## Antitoxin PrlF (prlF), Escherichia coli

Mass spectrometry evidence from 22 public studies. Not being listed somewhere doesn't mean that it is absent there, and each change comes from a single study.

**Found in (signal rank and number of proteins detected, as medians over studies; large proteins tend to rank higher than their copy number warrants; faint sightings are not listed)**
* cultured cells [rank 1300 of 2100 (14 studies, middle half 1000 to 1500)]
* biofilm [rank 1600 of 2400 (1 study)]

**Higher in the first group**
* Escherichia coli MG1655 cells grown in LB; dnaKJ deletion vs wild type: 1.8× (n=2)
* Escherichia coli BW25113 cultures carrying the pMW118 vector; CP4-57 prophage deletion vs wild type, both with pMW118 vector: 1.9× (n=3)
* Escherichia coli K-12 DH5α cells grown in M9LB medium; exponential phase vs lag phase: 1.3× (n=3)
* Escherichia coli K-12 MG1655 cultures; lon E240K suppressor vs rnpA49 parent, both at 30 C: 1.4× (n=2)
* Escherichia coli K-12 MG1655 cultures; lon E240K suppressor vs rnpA49 parent, both at 40 C: 1.9× (n=2)
* Escherichia coli K-12 MG1655 cultures; 5x rnpA49 amplification vs rnpA49 parent, both at 40 C: 1.4× (n=2)

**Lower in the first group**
* Escherichia coli K-12 cells; norvaline added vs no addition, editing-deficient IleRS: quantified only in ed blank (n=4)
* Escherichia coli ATCC 25922 cells grown in LB to early stationary phase; corramycin (0.125x MIC) vs DMSO: 1.8× (n=4)

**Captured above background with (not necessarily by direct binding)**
* pull-downs from Escherichia coli MG1655 lysate with immobilized DXPS-ABP 1 adducts; DXPS-ABP 1 adduct pull-down vs biotin control: 2.5× (n=3, technical repeats)